# Ube2i (SUMO-conjugating enzyme UBC9) in Rattus norvegicus

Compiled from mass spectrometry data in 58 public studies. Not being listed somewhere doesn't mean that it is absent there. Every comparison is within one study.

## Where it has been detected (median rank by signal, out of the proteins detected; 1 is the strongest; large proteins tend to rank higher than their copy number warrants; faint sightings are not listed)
- thymus — no. 180 of 3800 (1 study)
- heart primordium — no. 320 of 7200 (1 study)
- primitive heart tube — no. 440 of 7100 (1 study)
- ovary — no. 300 of 2400 (1 study)
- spleen — no. 320 of 2600 (1 study)
- INS-1 832/13 cells — no. 410 of 3200 (1 study)
- testis — no. 430 of 2900 (3 studies, 420 to 750)
- INS-1E cells — no. 640 of 6300 (2 studies, 52 to 1200)
- cultured neuronal cells — no. 650 of 6300 (1 study)
- lung — no. 700 of 6400 (2 studies, 530 to 870)
- cerebellum molecular layer — no. 730 of 5100 (1 study)
- cerebellar white matter — no. 810 of 4900 (1 study)
- submandibular gland — no. 840 of 4700 (1 study)
- astrocytes — no. 780 of 3700 (1 study)
- bone marrow mesenchymal stromal cells — no. 1200 of 7300 (1 study)
- RCS cells — no. 830 of 3400 (1 study)
- cortical neurons — no. 980 of 4700 (1 study)
- INS-1 cells — no. 1100 of 5000 (1 study)
- PC12 cells — no. 890 of 2700 (2 studies, 400 to 1400)
- kidney — no. 1000 of 2900 (5 studies, 800 to 1600)
- spinal cord — no. 1500 of 5500 (4 studies, 660 to 2700)
- glomerulus — no. 1600 of 6200 (1 study)
- R28 cells — no. 1400 of 4200 (1 study)
- atrial cardiomyocytes — no. 1400 of 4400 (1 study)
- skeletal muscle — no. 920 of 1700 (1 study)
- cardiomyocytes — no. 1500 of 4200 (2 studies, 1400 to 1600)
- liver — no. 1400 of 3400 (7 studies, 940 to 1800)
- NR8383 cells — no. 1900 of 6000 (1 study)
- colon — no. 1100 of 1800 (1 study)
- frontal cortex — no. 1900 of 5800 (2 studies, 640 to 3200)
- kidney tubules — no. 2200 of 5900 (1 study)
- hippocampus — no. 2000 of 4800 (7 studies, 1400 to 3500)
- oligodendrocyte precursor cells — no. 1700 of 3400 (1 study)
- brain — no. 1700 of 2800 (5 studies, 920 to 2200)
- medial amygdala — no. 2100 of 4500 (1 study)
- heart — no. 2100 of 4300 (6 studies, 1100 to 2600)
- prostate — no. 2000 of 3900 (1 study)
- heart left ventricle — no. 1900 of 3300 (2 studies, 1800 to 1900)
- left atrium — no. 2400 of 5600 (1 study)
- medial prefrontal cortex — no. 2200 of 4500 (1 study)
- right atrium — no. 2500 of 5700 (1 study)
- neocortex — no. 1900 of 3300 (1 study)
- left ventricle — no. 2800 of 5400 (1 study)
- right ventricle — no. 2900 of 5300 (1 study)
- trigeminal ganglion — no. 2800 of 4800 (1 study)
- lateral septum — no. 2600 of 3800 (1 study)

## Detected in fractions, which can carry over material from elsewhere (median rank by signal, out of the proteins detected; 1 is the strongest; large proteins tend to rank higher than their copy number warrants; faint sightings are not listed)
- INS-1E cells, cytoplasm — no. 100 of 6800 (1 study)
- INS-1E cells, nucleus — no. 300 of 9300 (1 study)
- cultured neuronal cells, culture medium — no. 510 of 2900 (1 study)
- PC12 cells, culture medium — no. 480 of 1900 (1 study)
- INS-1E cells, membranes — no. 1500 of 9300 (1 study)

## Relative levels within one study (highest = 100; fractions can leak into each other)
- spleen 100, testis 81, lung 57, kidney 35, down to heart 18
- fractions of INS-1E cells: whole 100, cytoplasm 59, nucleus 48, membranes 3

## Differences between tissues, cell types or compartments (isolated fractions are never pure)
- cytoplasm vs total lysate — Rattus norvegicus INS-1E cells — 1.8-fold lower (n=3)
- membrane fraction vs total lysate — Rattus norvegicus INS-1E cells — 41-fold lower (n=3)
- nucleus vs total lysate — Rattus norvegicus INS-1E cells — 2.2-fold lower (n=3)
- testis vs liver, both fresh frozen — Rattus norvegicus — 2.2-fold higher (n=4)
- testis vs liver — Rattus norvegicus — 3.1-fold higher (n=3)